**GmrSD restriction endonucleases N-terminal domain-containing protein (SCO6638), Streptomyces coelicolor**

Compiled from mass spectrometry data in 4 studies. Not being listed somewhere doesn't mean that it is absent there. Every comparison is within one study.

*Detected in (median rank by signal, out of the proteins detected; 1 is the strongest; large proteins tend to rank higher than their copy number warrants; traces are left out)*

- cultured cells: rank 440 of 1900 (4 studies, 390 to 620)

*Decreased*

- 65 h vs 33 h after inoculation (after vs before phosphate depletion), in mycelium of Streptomyces coelicolor M1152 from batch fermentations: 1.6x (n=3)
- strain 2H1I vs wild type, in Streptomyces coelicolor colonies grown on SFM agar: 2.6x (n=3)
- strain 9H1A vs wild type, in Streptomyces coelicolor colonies grown on SFM agar: 2.3x (n=3)